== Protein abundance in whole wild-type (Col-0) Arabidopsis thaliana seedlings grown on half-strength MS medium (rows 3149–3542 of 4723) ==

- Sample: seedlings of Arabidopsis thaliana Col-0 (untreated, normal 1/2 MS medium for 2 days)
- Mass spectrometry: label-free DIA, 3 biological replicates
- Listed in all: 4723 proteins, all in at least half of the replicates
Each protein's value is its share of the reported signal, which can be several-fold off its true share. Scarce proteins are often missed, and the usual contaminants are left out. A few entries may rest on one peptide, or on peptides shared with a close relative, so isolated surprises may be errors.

Pyruvate kinase (At2g36580): 7.2 ppm; Serine/threonine-protein phosphatase BSL3 (BSL3): 7.2 ppm; Transcriptional corepressor LEUNIG_HOMOLOG (LUH): 7.2 ppm; GCN5-related N-acetyltransferase 7, chloroplastic (GNAT7): 7.2 ppm; Polyadenylate-binding protein RBP45A (RBP45A): 7.2 ppm; NADPH--cytochrome P450 reductase 2 (ATR2): 7.2 ppm; rRNA biogenesis protein RRP5 (RRP5): 7.2 ppm; Peptidyl-prolyl cis-trans isomerase (At1g26550): 7.2 ppm; Clathrin interactor EPSIN 1 (EPSIN1): 7.2 ppm; Casein kinase 1-like protein 2 (CKL2): 7.2 ppm; Uncharacterized protein (At3g46630): 7.1 ppm; Serine/threonine-protein kinase SRK2A (SRK2A): 7.1 ppm; Extradiol ring-cleavage dioxygenase (LIGB): 7.1 ppm; AP-4 complex subunit epsilon (At1g31730): 7.1 ppm; UDP-glycosyltransferase 71C5 (UGT71C5): 7.1 ppm; Dem protein (At3g19240): 7.1 ppm; Probable inactive receptor kinase At1g27190 (At1g27190): 7.1 ppm.
AT3G53030.1: 7.1 ppm; CBS domain-containing protein CBSCBSPB3 (CBSCBSPB3): 7.1 ppm; Superoxide dismutase [Cu-Zn] 3 (CSD3): 7.1 ppm; Serine/arginine-rich splicing factor RSZ22 (RSZ22): 7.1 ppm; Probable pre-mRNA-splicing factor ATP-dependent RNA helicase DEAH5 (At3g26560): 7.1 ppm; Quinolinate synthase, chloroplastic (QS): 7.1 ppm; COP9 signalosome complex subunit 1 (CSN1): 7.1 ppm; AT4G17010.1: 7.1 ppm; Fructose-bisphosphate aldolase 4, cytosolic (FBA4): 7.1 ppm; Alpha/beta-Hydrolases superfamily protein (At2g36290): 7.1 ppm; Tropinone reductase homolog At2g29360 (SDR): 7.1 ppm; AT3g25150/MJL12_9 (At3g25150): 7.1 ppm; Uncharacterized protein At5g40450 (At5g40450): 7 ppm; FAD/NAD(P)-binding oxidoreductase family protein (At3g44190): 7 ppm; Ribulose-phosphate 3-epimerase (At1g63290): 7 ppm; Glycolipid transfer protein 1 (GLTP1): 7 ppm; At2g16940 (At2g16940): 7 ppm.
Thioredoxin-like 2-2, chloroplastic (At4g29670): 7 ppm; SAP domain-containing protein (At4g39680): 7 ppm; Peroxidase 15 (PER15): 7 ppm; U-box domain-containing protein 4 (PUB4): 7 ppm; F3H9.20 protein (At1g28140): 7 ppm; Cytochrome P450 71B7 (CYP71B7): 7 ppm; Polypyrimidine tract-binding protein homolog 3 (At1g43190): 7 ppm; MOSC domain-containing protein (At1g30910): 7 ppm; PHD finger protein ALFIN-LIKE 6 (AL6): 7 ppm; Preprotein translocase subunit SCY1, chloroplastic (SCY1): 7 ppm; Glucuronokinase 1 (GLCAK1): 7 ppm; RNA polymerase II degradation factor-like protein (DUF1296) (At1g29350): 7 ppm; 2'-phosphotransferase (At2g45330): 7 ppm; GTP-binding protein BRASSINAZOLE INSENSITIVE PALE GREEN 2, chloroplastic (BPG2): 7 ppm; DEAD-box ATP-dependent RNA helicase 26 (RH26): 7 ppm; Mitochondrial import inner membrane translocase subunit TIM13 (TIM13): 7 ppm; Calcium-binding protein CML24 (CML24): 7 ppm, detected in 2 of 3.
Brefeldin A-inhibited guanine nucleotide-exchange protein 3 (BIG3): 7 ppm; Ubiquitin domain-containing protein DSK2b (DSK2B): 6.9 ppm; 25S rRNA (cytosine-C(5))-methyltransferase NOP2A (NOP2A): 6.9 ppm; Glucose-1-phosphate adenylyltransferase large subunit 2, chloroplastic (APL2): 6.9 ppm; Ribosomal protein L25/Gln-tRNA synthetase, anti-codon-binding domain-containing protein (At4g23620): 6.9 ppm; DNA polymerase I A, chloroplastic/mitochondrial (POLIA): 6.9 ppm; Peroxisomal acyl-coenzyme A oxidase 1 (ACX1): 6.9 ppm; Serine/threonine-protein kinase 1 (SIK1): 6.9 ppm; Mitochondrial uncoupling protein 5 (PUMP5): 6.9 ppm; Inner membrane protein ALBINO3, chloroplastic (ALB3): 6.9 ppm; Serine carboxypeptidase-like 42 (SCPL42): 6.9 ppm; GPN-loop GTPase QQT2 (QQT2): 6.9 ppm, detected in 2 of 3; Rhodanese-like domain-containing protein 8, chloroplastic (STR8): 6.9 ppm; Probable carboxylesterase 13 (CXE13): 6.9 ppm; AT1G03110.1: 6.9 ppm; LS1-like protein (At3g51660): 6.9 ppm; Homocysteine S-methyltransferase 2 (HMT-2): 6.9 ppm.
Tetrapyrrole-binding protein, chloroplastic (GUN4): 6.9 ppm; NDR1/HIN1-like protein 3 (NHL3): 6.9 ppm; Probable polyamine oxidase 5 (PAO5): 6.9 ppm; Long chain acyl-CoA synthetase 2 (LACS2): 6.8 ppm; Replication factor C subunit 4 (RFC4): 6.8 ppm; Tropinone reductase homolog At2g29310 (At2g29310): 6.8 ppm; Endochitinase At2g43590 (At2g43590): 6.8 ppm, detected in 2 of 3; Sirohydrochlorin ferrochelatase, chloroplastic (SIRB): 6.8 ppm; Nitroreductase family protein (At1g02020): 6.8 ppm; Ribosomal protein L7Ae/L30e/S12e/Gadd45 family protein (At4g12600): 6.8 ppm; AT5G66920.1: 6.8 ppm; Monothiol glutaredoxin-S15, mitochondrial (GRXS15): 6.8 ppm; Casein kinase 1-like protein 12 (CKL12): 6.8 ppm; Structural maintenance of chromosomes protein 1 (SMC1): 6.8 ppm, detected in 2 of 3; Methylthioalkylmalate synthase 3, chloroplastic (MAM3): 6.8 ppm; acylphosphatase (At5g03370): 6.8 ppm; Vacuolar protein sorting-associated protein 35C (VPS35C): 6.8 ppm.
UDP-glucose 6-dehydrogenase 4 (UGD4): 6.8 ppm; Sm protein F (At2g14285): 6.8 ppm; Nodulin-like protein (At5g25940): 6.8 ppm, detected in 2 of 3; Transmembrane 9 superfamily member 6 (TMN6): 6.8 ppm; AT5G23890 protein (At5g23890): 6.8 ppm; Transcription factor MAMYB (MAMYB): 6.8 ppm; Uncharacterized protein At5g15610 (At5g15610): 6.8 ppm; At2g44230/F4I1.4 (At2g44230): 6.8 ppm; At1g65030 (At1g65030): 6.8 ppm; 2-dehydro-3-deoxyphosphooctonate aldolase 2 (KDSA2): 6.7 ppm; Casein kinase 1-like protein 13 (CKL13): 6.7 ppm; Casein kinase II subunit alpha-3 (CKA3): 6.7 ppm; Allene oxide cyclase 4, chloroplastic (AOC4): 6.7 ppm; Peroxisome biogenesis protein 5 (PEX5): 6.7 ppm, detected in 2 of 3; Pseudouridine synthase family protein (At3g04820): 6.7 ppm; CLIP-associated protein (CLASP): 6.7 ppm; Uncharacterized protein AT4g13350 (At4g13350): 6.7 ppm.
Uridine kinase-like protein 4 (UKL4): 6.7 ppm; At5g19300 (At5g19300): 6.7 ppm; L-gulonolactone oxidase 2 (GULLO2): 6.7 ppm; Vesicle transport protein (At4g26550): 6.7 ppm; Cathepsin B-like protease 2 (CATHB2): 6.7 ppm; Probable protein phosphatase 2C 62 (At4g33500): 6.7 ppm; Patellin-6 (PATL6): 6.7 ppm; Peroxidase 73 (PER73): 6.7 ppm; Uncharacterized protein At5g01010 (At5g01010): 6.6 ppm; PHAF1 protein At3g51130 (At3g51130): 6.6 ppm; Protein DETOXIFICATION 46, chloroplastic (DTX46): 6.6 ppm; Phosphoglycerate mutase family protein (At3g60440): 6.6 ppm; Band 7 domain-containing protein (At4g27585): 6.6 ppm; Biotin synthase, mitochondrial (BIO2): 6.6 ppm; Phosphatidylinositol 4-kinase alpha 1 (PI4KA1): 6.6 ppm; (thale cress) hypothetical protein (At3g18790): 6.6 ppm; Acyl-CoA-binding domain-containing protein (At5g04420): 6.6 ppm.
Vacuolar protein sorting-associated protein 51 homolog (VPS51): 6.6 ppm; Transmembrane 9 superfamily member 11 (TMN11): 6.6 ppm; ATP-dependent (S)-NAD(P)H-hydrate dehydratase (At5g19150): 6.6 ppm; Sec1 family domain-containing protein MIP3 (MIP3): 6.6 ppm; Large ribosomal subunit protein uL1x (RPL10AC): 6.6 ppm; Proline-rich receptor-like protein kinase PERK3 (PERK3): 6.6 ppm, detected in 2 of 3; Eukaryotic initiation factor 4A-3 (TIF4A-3): 6.6 ppm; DNA-directed RNA polymerase subunit beta (At3g16200): 6.6 ppm; Thioredoxin-like 4, chloroplastic (At1g07700): 6.6 ppm; Signal peptidase complex subunit 3B (At5g27430): 6.6 ppm; Single-stranded DNA-binding protein WHY2, mitochondrial (WHY2): 6.6 ppm; Photosystem II 5 kDa protein, chloroplastic (PSBT): 6.6 ppm; RAP domain-containing protein, chloroplastic (RAP): 6.6 ppm, detected in 2 of 3; Putative WEB family protein At1g65010, chloroplastic (At1g65010): 6.6 ppm; Putative ribosomal large subunit pseudouridine synthase SVR1, chloroplastic (SVR1): 6.6 ppm; Glutathione S-transferase U5 (GSTU5): 6.6 ppm; 1-aminocyclopropane-1-carboxylate oxidase 5 (At1g77330): 6.6 ppm.
fructose-bisphosphatase (At5g64380): 6.6 ppm; DEK domain-containing chromatin-associated protein 2 (DEK2): 6.6 ppm, detected in 2 of 3; Cysteine-rich receptor-like protein kinase 10 (CRK10): 6.5 ppm; At1g73390 (At1g73390): 6.5 ppm; Organic cation/carnitine transporter 5 (OCT5): 6.5 ppm; AT2G23300.1: 6.5 ppm; Defensin-like protein 194 (ATTI3): 6.5 ppm, detected in 2 of 3; RNA polymerase II transcriptional coactivator KELP (KELP): 6.5 ppm; Calcium/calcium/calmodulin-dependent Serine/Threonine-kinase (At2g47010): 6.5 ppm; Probable apyrase 5 (APY5): 6.5 ppm; AT2G45730.1: 6.5 ppm; Pumilio homolog 3 (APUM3): 6.5 ppm; NAD(P)-binding Rossmann-fold superfamily protein (At4g11410): 6.5 ppm; Uncharacterized protein At5g62140 (At5g62140): 6.5 ppm; NADH:quinone oxidoreductase/Mrp antiporter transmembrane domain-containing protein (At2g07689): 6.5 ppm, detected in 2 of 3; Uncharacterized protein At5g50100, chloroplastic (At5g50100): 6.5 ppm; glucose-6-phosphate 1-epimerase (At3g01590): 6.5 ppm.
Pyridine nucleotide-disulfide oxidoreductase domain-containing protein 2 (At5g49555): 6.5 ppm; Protein SWOLLEN 1 (SWO1): 6.4 ppm; 24-methylenesterol C-methyltransferase 3 (SMT3): 6.4 ppm; AT4G02120.1: 6.4 ppm; C-terminal binding protein AN (AN): 6.4 ppm; Histone deacetylase 14, chloroplastic (HDA14): 6.4 ppm; FHA domain-containing protein (At5g38840): 6.4 ppm; AT3G14900.1: 6.4 ppm; Guanine nucleotide-binding protein-like NSN1 (NSN1): 6.4 ppm; Serine/threonine-protein phosphatase 7 (PP7): 6.4 ppm; ATP-dependent DNA helicase 2 subunit KU80 (KU80): 6.4 ppm; RRM domain-containing protein (At2g33410): 6.4 ppm; 2,3-bisphosphoglycerate-dependent phosphoglycerate mutase 1 (gpmA1): 6.4 ppm; Cell division topological specificity factor homolog, chloroplastic (MINE1): 6.4 ppm; AT1G49670.1: 6.4 ppm; peptidyl-tRNA hydrolase (At4g32900): 6.4 ppm; DUF7081 domain-containing protein (At3g22520): 6.4 ppm.
DEAD-box ATP-dependent RNA helicase 27 (RH27): 6.4 ppm; 3-ketoacyl-CoA synthase 19 (KCS19): 6.4 ppm, detected in 2 of 3; Peptidase A1 domain-containing protein (At1g66180): 6.4 ppm; Putative methylesterase 14, chloroplastic (MES14): 6.4 ppm; Expressed protein (At2g33845): 6.4 ppm; Probable starch synthase 4, chloroplastic/amyloplastic (SS4): 6.4 ppm; Small ribosomal subunit protein mS86 (RBG6): 6.3 ppm; Homoarginine-6-hydroxylase 2-ODD-C23.1 (2ODDC23.1): 6.3 ppm; PAR1 protein (At3g54040): 6.3 ppm; Probable ubiquitin receptor RAD23a (RAD23A): 6.3 ppm; Mediator of RNA polymerase II transcription subunit 18 (MED18): 6.3 ppm; Subtilisin-like protease SBT1.2 (SBT1.2): 6.3 ppm; NADP-dependent malic enzyme 1 (NADP-ME1): 6.3 ppm, detected in 2 of 3; AT4G38040 protein (At4g38040): 6.3 ppm; AT1G36390.1: 6.3 ppm; Monodehydroascorbate reductase 3 (MDAR3): 6.3 ppm; IAA-amino acid hydrolase ILR1-like 2 (ILL2): 6.3 ppm.
AT3G48720.1: 6.3 ppm; AT3g52570/F22O6_50 (At3g52570): 6.3 ppm; 12-oxophytodienoate reductase 2 (OPR2): 6.3 ppm; Topless-related protein 4 (TPR4): 6.3 ppm; DDB1- and CUL4-associated factor homolog 1 (DCAF1): 6.3 ppm; CRL1 (At2g33590): 6.3 ppm; P-loop containing nucleoside triphosphate hydrolases superfamily protein (At1g73170): 6.3 ppm, detected in 2 of 3; Threonylcarbamoyl-AMP synthase (At3g01920): 6.3 ppm; Calcium-dependent protein kinase 5 (CPK5): 6.3 ppm; Protein TONNEAU 1a (TON1A): 6.3 ppm; Protein STRICTOSIDINE SYNTHASE-LIKE 4 (SSL4): 6.3 ppm, detected in 2 of 3; Plant intracellular Ras-group-related LRR protein 4 (PIRL4): 6.3 ppm; Elongator complex protein 2 (ELP2): 6.3 ppm; Large ribosomal subunit protein uL22c (At1g52370): 6.3 ppm, detected in 2 of 3; Binding partner of ACD11 1 (BPA1): 6.3 ppm; Heat shock factor-binding protein (HSBP): 6.3 ppm; (thale cress) hypothetical protein (At1g09740): 6.2 ppm.
AT2G36360 protein (At2g36360): 6.2 ppm; Ubiquitin receptor RAD23c (RAD23C): 6.2 ppm; Vacuolar sorting protein 39 (VPS39): 6.2 ppm; Bifunctional purple acid phosphatase 26 (PAP26): 6.2 ppm; Replication factor C subunit 1 (RFC1): 6.2 ppm, detected in 2 of 3; Exocyst complex component EXO70A1 (EXO70A1): 6.2 ppm; Protein TRANSPARENT TESTA GLABRA 1 (TTG1): 6.2 ppm; 3-methyl-2-oxobutanoate hydroxymethyltransferase 2, mitochondrial (KPHMT2): 6.2 ppm, detected in 2 of 3; Mannose-6-phosphate isomerase 1 (PMI1): 6.2 ppm; Pantothenate kinase (At4g35360): 6.2 ppm; Haloacid dehalogenase-like hydrolase (HAD) superfamily protein (At3g10970): 6.2 ppm; Probable methyltransferase PMT8 (At1g04430): 6.2 ppm; Dem-like protein (At4g33400): 6.2 ppm; AT3G09240.1: 6.2 ppm; Protein RESISTANCE TO PHYTOPHTHORA 1, chloroplastic (RPH1): 6.2 ppm; 21.7 kDa class VI heat shock protein (HSP21.7): 6.2 ppm; Fe2OG dioxygenase domain-containing protein (At3g19010): 6.2 ppm.
Transducin family protein / WD-40 repeat family protein (At1g71840): 6.2 ppm; Large ribosomal subunit protein mL101 (rPPR4) (At1g60770): 6.2 ppm; Glutathione hydrolase 1 (GGT1): 6.2 ppm; MICOS complex subunit MIC10 (MIC10): 6.2 ppm; Serine/threonine-protein kinase VPS15 (VPS15): 6.1 ppm; Flavin-containing monooxygenase FMO GS-OX1 (FMOGS-OX1): 6.1 ppm, detected in 2 of 3; SNARE-interacting protein KEULE (KEU): 6.1 ppm; DEAD-box ATP-dependent RNA helicase 6 (RH6): 6.1 ppm; Glutaredoxin-C5, chloroplastic (GRXC5): 6.1 ppm; AT3G04890 protein (At3g04890): 6.1 ppm; Bax inhibitor 1 (BI-1): 6.1 ppm; Alcohol dehydrogenase-like 7 (At5g42250): 6.1 ppm; Cytochrome c-type biogenesis protein CcmE homolog, mitochondrial (CCME): 6.1 ppm; GDSL esterase/lipase At3g48460 (At3g48460): 6.1 ppm; Cytochrome c oxidase subunit 5b-1, mitochondrial (COX5B-1): 6.1 ppm, detected in 2 of 3; Syntaxin-52 (SYP52): 6.1 ppm; AT5G11720.1: 6.1 ppm.
Leucine-rich repeat (LRR) family protein (At5g07910): 6.1 ppm; Probable thiol methyltransferase 2 (HOL3): 6.1 ppm; Probable acyl-activating enzyme 17, peroxisomal (AAE17): 6.1 ppm; CBL-interacting serine/threonine-protein kinase 26 (CIPK26): 6.1 ppm; 60S ribosomal export protein NMD3 (At2g03820): 6.1 ppm; Ribonuclease 2 (RNS2): 6.1 ppm, detected in 2 of 3; Non-specific lipid-transfer protein 8 (LTP8): 6.1 ppm; UDP-glycosyltransferase 90A1 (UGT90A1): 6.1 ppm; Serine carboxypeptidase-like 50 (SCPL50): 6 ppm, detected in 2 of 3; Prolyl 4-hydroxylase 2 (P4H2): 6 ppm; Peroxidase 38 (PER38): 6 ppm; AT5G08450.1: 6 ppm; Squalene epoxidase 3 (SQE3): 6 ppm; DEAD-box ATP-dependent RNA helicase 5 (RH5): 6 ppm; AT3G23570.1: 6 ppm; Ribosome biogenesis regulatory protein homolog (At2g37990): 6 ppm; Trihelix transcription factor GT-2 (GT-2): 6 ppm.
Protein arginine methyltransferase NDUFAF7 (At1g04900): 6 ppm; Putative L-ascorbate peroxidase 6 (APX6): 6 ppm; Regulator of chromosome condensation (RCC1) family protein (At1g19880): 6 ppm; DNA replication licensing factor MCM3 (MCM3): 6 ppm; Uncharacterized protein At4g39820 (At4g39820): 6 ppm; Probable UMP-CMP kinase 2 (UMK2): 6 ppm, detected in 2 of 3; At1g21350 (At1g21350): 6 ppm; GTPase LSG1-2 (LSG1-2): 6 ppm; Alpha-aminoadipic semialdehyde synthase (LKR/SDH): 6 ppm; Ubiquitin system component Cue protein (At1g27752): 6 ppm; Peptidase A1 domain-containing protein (At3g02740): 6 ppm; DNA repair protein XRCC4 (XRCC4): 6 ppm; KDEL-tailed cysteine endopeptidase CEP2 (CEP2): 6 ppm; Probable alpha,alpha-trehalose-phosphate synthase [UDP-forming] 9 (TPS9): 6 ppm; Thermosome subunit gamma (At5g19540): 5.9 ppm; BRISC and BRCA1-A complex member 2 (At5g42470): 5.9 ppm, detected in 2 of 3; Soluble inorganic pyrophosphatase 5 (PPA5): 5.9 ppm.
Fe2OG dioxygenase domain-containing protein (At1g35190): 5.9 ppm; Ribonuclease III domain-containing protein RNC1, chloroplastic (RNC1): 5.9 ppm; ATP-dependent 6-phosphofructokinase 5, chloroplastic (PFK5): 5.9 ppm; Proline-tRNA ligase (DUF1680) (At5g12950): 5.9 ppm; GTP-binding protein OBGC, chloroplastic (OBGL): 5.9 ppm; Serine carboxypeptidase-like 9 (SCPL9): 5.9 ppm; Protein REDUCED CHLOROPLAST COVERAGE 3 (REC3): 5.9 ppm; Probable 6-phosphogluconolactonase 2 (PGL2): 5.9 ppm; Small ribosomal subunit protein mS29 (At1g16870): 5.9 ppm; Cytochrome b561 and DOMON domain-containing protein At3g07570 (At3g07570): 5.9 ppm; UDP-N-acetylglucosamine diphosphorylase 1 (GLCNAC1PUT1): 5.9 ppm; Carboxylesterase 20 (CXE20): 5.9 ppm; Probable prolyl 4-hydroxylase 10 (P4H10): 5.9 ppm; AT1G21660 protein (At1g21660): 5.9 ppm; AT3G59870.1: 5.9 ppm; SPX domain-containing membrane protein At1g63010 (At1g63010): 5.9 ppm; Glutathione S-transferase F7 (GSTF7): 5.9 ppm.
Histidine--tRNA ligase, chloroplastic/mitochondrial (At3g46100): 5.9 ppm; AT3G61990.1: 5.9 ppm; Probable beta-1,3-galactosyltransferase 12 (B3GALT12): 5.9 ppm; (thale cress) hypothetical protein (At5g04440): 5.9 ppm; Probable proteasome inhibitor (At3g53970): 5.9 ppm; Replication factor C subunit 2 (RFC2): 5.8 ppm, detected in 2 of 3; Probable prolyl 4-hydroxylase 4 (P4H4): 5.8 ppm; Bifunctional UDP-glucose 4-epimerase and UDP-xylose 4-epimerase 1 (UGE1): 5.8 ppm; GYF domain-containing protein (At1g27430): 5.8 ppm; Bifunctional dihydrofolate reductase-thymidylate synthase 2 (THY-2): 5.8 ppm; ADP-ribosylation factor 3 (ARF3): 5.8 ppm; 65-kDa microtubule-associated protein 2 (MAP65-2): 5.8 ppm; Bifunctional TH2 protein, mitochondrial (TH2): 5.8 ppm; AT2G17930.1: 5.8 ppm; RAN GTPase-activating protein 2 (RANGAP2): 5.8 ppm; ABC transporter B family member 29, chloroplastic (ABCB29): 5.8 ppm; Translation elongation factor EF1B/ribosomal protein S6 family protein (At3g18760): 5.8 ppm.
Peptidyl-prolyl cis-trans isomerase CYP19-2 (CYP19-2): 5.8 ppm; PTI1-like tyrosine-protein kinase 2 (PTI12): 5.8 ppm; HnRNP-like protein (At4g26650): 5.8 ppm; Small ribosomal subunit protein mS81 (rPPR8) (At5g15980): 5.8 ppm; T7N9.21 (At1g27150): 5.8 ppm; Protein SEH1 (SEH1): 5.8 ppm; Small ribosomal subunit protein mS47 (At4g31810): 5.7 ppm; Dihydroneopterin aldolase 2 (FOLB2): 5.7 ppm; Cytochrome P450 71B6 (CYP71B6): 5.7 ppm; soluble epoxide hydrolase (At3g51000): 5.7 ppm; N-terminal acetyltransferase A complex catalytic subunit NAA10 (NAA10): 5.7 ppm; Short-chain dehydrogenase/reductase SDRA (SDRA): 5.7 ppm; Cellulose synthase A catalytic subunit 3 [UDP-forming] (CESA3): 5.7 ppm; Probable inactive receptor kinase At5g10020 (At5g10020): 5.7 ppm; DNA damage-binding protein 1a (DDB1A): 5.7 ppm; (thale cress) hypothetical protein (At3g53980): 5.7 ppm; AT3G56430.1: 5.7 ppm.
Serine/threonine-protein kinase STY8 (STY8): 5.7 ppm; Alcohol dehydrogenase-like 3 (At1g32780): 5.7 ppm, detected in 2 of 3; Riboflavin synthase (At2g20690): 5.7 ppm; Probable pre-mRNA-splicing factor ATP-dependent RNA helicase DEAH4 (At1g27900): 5.7 ppm, detected in 2 of 3; Pre-mRNA-splicing factor SLU7-A (SMP1): 5.7 ppm, detected in 2 of 3; Zn-dependent exopeptidases superfamily protein (At5g20660): 5.6 ppm; Mitochondrial import inner membrane translocase subunit TIM44-2 (TIM44-2): 5.6 ppm; Protein C2-DOMAIN ABA-RELATED 8 (CAR8): 5.6 ppm; Alpha/beta-Hydrolases superfamily protein (At5g20060): 5.6 ppm; Isoleucine--tRNA ligase, chloroplastic/mitochondrial (OVA2): 5.6 ppm; Protein LHCP TRANSLOCATION DEFECT (LTD): 5.6 ppm; Protein-L-isoaspartate O-methyltransferase 1 (PIMT1): 5.6 ppm, detected in 2 of 3; Jasmonoyl--L-amino acid synthetase JAR1 (JAR1): 5.6 ppm; Uncharacterized protein At2g42710 (At2g42710): 5.6 ppm; V-type proton ATPase subunit d2 (VHA-d2): 5.6 ppm; At1g69520/F10D13_17 (At1g69523): 5.6 ppm; ER membrane protein complex subunit 3 (At4g12590): 5.6 ppm.
(thale cress) hypothetical protein (At4g17650): 5.6 ppm, detected in 2 of 3; Cytochrome c oxidase assembly protein COX11, mitochondrial (COX11): 5.6 ppm; Mitochondrial substrate carrier family protein (At5g15640): 5.6 ppm; Vesicle-associated protein 1-2 (PVA12): 5.6 ppm, detected in 2 of 3; E3 ubiquitin-protein ligase RNF170-like protein (DUF 1232) (At1g72175): 5.6 ppm; ATP-dependent zinc metalloprotease FTSH 4, mitochondrial (FTSH4): 5.6 ppm; Protein NCA1 (NCA1): 5.6 ppm; At1g29320 (At1g29320): 5.6 ppm; Alpha/beta hydrolase domain-containing protein WAV2 (WAV2): 5.6 ppm; Sm-like protein LSM4 (LSM4): 5.6 ppm; tRNA (guanine(26)-N(2))-dimethyltransferase 2 (At3g02320): 5.6 ppm; Nuclear pore complex protein NUP88 (NUP88): 5.6 ppm, detected in 2 of 3; Serine/threonine-protein phosphatase PP1 isozyme 2 (TOPP2): 5.6 ppm; Protein STRUBBELIG-RECEPTOR FAMILY 6 (SRF6): 5.5 ppm; Beta-galactosidase 2 (BGAL2): 5.5 ppm; Outer envelope pore protein 21B, chloroplastic (OEP21B): 5.5 ppm; NAD kinase 2, chloroplastic (NADK2): 5.5 ppm.
Adaptin ear-binding coat-associated protein 1 NECAP-1 (At3g58600): 5.5 ppm; DDB1- and CUL4-associated factor 13 (At4g28450): 5.5 ppm; Vacuolar protein-sorting-associated protein 11 homolog (VPS11): 5.5 ppm; Probable inactive receptor kinase At1g48480 (RKL1): 5.5 ppm; Pre-mRNA-processing factor 39-1 (PRP39-1): 5.5 ppm; 26S proteasome regulatory subunit RPN13 (RPN13): 5.5 ppm; AT3G07090 protein (At3g07090): 5.5 ppm, detected in 2 of 3; At5g10460 (At5g10460): 5.5 ppm; Adrenodoxin-like protein 1, mitochondrial (MFDX1): 5.5 ppm; Delta(8)-fatty-acid desaturase 1 (SLD1): 5.5 ppm; Probable inactive ATP-dependent zinc metalloprotease FTSHI 1, chloroplastic (FTSHI1): 5.5 ppm; Tropinone reductase homolog At2g29290 (At2g29290): 5.5 ppm, detected in 2 of 3; 3-hydroxyisobutyryl-CoA hydrolase-like protein 5 (At1g06550): 5.5 ppm; Mitochondrial pyruvate carrier 1 (MPC1): 5.5 ppm; U1 small nuclear ribonucleoprotein A (U1A): 5.5 ppm; Splicing factor-like protein (At5g09880): 5.5 ppm; Defensin-like protein 2 (PDF2.2): 5.5 ppm.
Probable cysteine protease RDL5 (RDL5): 5.5 ppm; Threonine synthase 2, chloroplastic (TS2): 5.5 ppm; Uncharacterized membrane protein At1g16860 (At1g16860): 5.5 ppm; Regulator of nonsense transcripts UPF3 (UPF3): 5.5 ppm; Calcium-transporting ATPase 2, endoplasmic reticulum-type (ECA2): 5.4 ppm; Pentatricopeptide repeat-containing protein At3g53700, chloroplastic (MEE40): 5.4 ppm; THO complex subunit 3 (THO3): 5.4 ppm; FAD-dependent oxidoreductase domain-containing protein 1 (At5g48440): 5.4 ppm; Splicing factor 3B subunit 4 (At2g18510): 5.4 ppm, detected in 2 of 3; Uncharacterized protein At4g02860 (At4g02860): 5.4 ppm; DUF21 domain-containing protein At1g55930, chloroplastic (CBSDUFCH2): 5.4 ppm; Mitochondrial import inner membrane translocase subunit TIM9 (TIM9): 5.4 ppm; Golgi apparatus membrane protein-like protein ECHIDNA (ECH): 5.4 ppm; Alpha-N-acetylglucosaminidase (NAGLU): 5.4 ppm; Transmembrane protein (At5g65250): 5.4 ppm; Vacuolar protein sorting-associated protein 36 (VPS36): 5.4 ppm; AT3G25820 protein (At3g25820): 5.4 ppm, detected in 2 of 3.
Two-component response regulator ARR1 (ARR1): 5.4 ppm; ABC transporter B family member 27 (ABCB27): 5.4 ppm; YTH domain-containing protein ECT2 (ECT2): 5.4 ppm.